PP_1236 (Glycine cleavage system transcriptional repressor, putative), Pseudomonas putida [Q88NH3]

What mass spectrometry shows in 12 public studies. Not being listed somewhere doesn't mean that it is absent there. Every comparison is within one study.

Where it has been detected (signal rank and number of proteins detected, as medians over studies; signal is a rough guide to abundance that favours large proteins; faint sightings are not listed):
cultured cells: no. 1000 of 2100 (12 studies, middle half 800 to 1300)

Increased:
CRISPRi PP_0368+PP_0751+PP_0812 vs control strain, in Pseudomonas putida KT2440 CRISPRi strains engineered for isoprenol production: 2.5-fold (n=3)
CRISPRi PP_0368+PP_0751+PP_0813 vs control strain, in Pseudomonas putida KT2440 CRISPRi strains engineered for isoprenol production: 2.6-fold (n=3)
CRISPRi PP_0368+PP_0751+PP_4189 vs control strain, in Pseudomonas putida KT2440 CRISPRi strains engineered for isoprenol production: 2.3-fold (n=3)
CRISPRi PP_0368+PP_0812+PP_0814 vs control strain, in Pseudomonas putida KT2440 CRISPRi strains engineered for isoprenol production: 2.7-fold (n=3)

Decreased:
24 h vs 8 h in deepwell plates, in Pseudomonas putida KT2440 engineered strain 2595: 1.7-fold (n=3)
48 h vs 8 h in deepwell plates, in Pseudomonas putida KT2440 engineered strain 2595: 1.6-fold (n=3)
24 h vs 8 h in tubes, in Pseudomonas putida KT2440 engineered strain 2595: 1.8-fold (n=3)
48 h vs 8 h in tubes, in Pseudomonas putida KT2440 engineered strain 2595: 1.8-fold (n=3)
CRISPRi of PP_0812, PP_1769 vs control strain, in Pseudomonas putida KT2440 isoprenol-producing CRISPRi strains: 2.1-fold (n=3)